**TG 18:2_20:5_22:6**

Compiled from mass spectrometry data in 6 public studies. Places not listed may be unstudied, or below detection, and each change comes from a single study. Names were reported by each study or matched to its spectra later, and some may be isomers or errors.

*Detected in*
adrenal gland (Mus musculus)	1 study
brown adipose tissue (Mus musculus)	1 study
ear skin (Mus musculus)	1 study
kidney (Mus musculus)	1 study
liver (Mus musculus)	1 study
small intestine (Mus musculus)	1 study
white adipose tissue (Mus musculus)	1 study
blood plasma (Mus musculus)	1 study
blood serum (Mus musculus)	1 study
heart (Mus musculus)	1 study
blood plasma (Rattus norvegicus)	1 study

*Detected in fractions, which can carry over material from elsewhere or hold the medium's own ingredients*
heart, mitochondria (Mus musculus)	1 study

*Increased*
liver of pregnant mice at gestational day 17; LPS (5 h) vs vehicle: 1.8-fold (n=7)

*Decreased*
blood plasma of rats fed a low-fat control diet; after meal vs before meal, control low-fat diet: 3.6-fold (n=10)
blood plasma of rats fed a high-fat diet; after meal vs before meal, high-fat diet: 3.6-fold (n=10)
blood plasma of rats fed a high-fat diet vs blood plasma of rats fed a low-fat control diet; high-fat diet vs low-fat control diet, before meal: 2.2-fold (n=10)
blood plasma of rats fed a high-fat diet vs blood plasma of rats fed a low-fat control diet; high-fat diet vs low-fat control diet, after meal: 2.2-fold (n=10)
brown adipose tissue of 8-10 week old male C57BL/6J mice; Fads2 knockout vs wild type: 1.7-fold (n=3)
ear skin of 8-10 week old male C57BL/6J mice; Fads2 knockout vs wild type: 2.9-fold (n=3)
liver of 8-10 week old male C57BL/6J mice; Fads2 knockout vs wild type: 4.1-fold (n=3)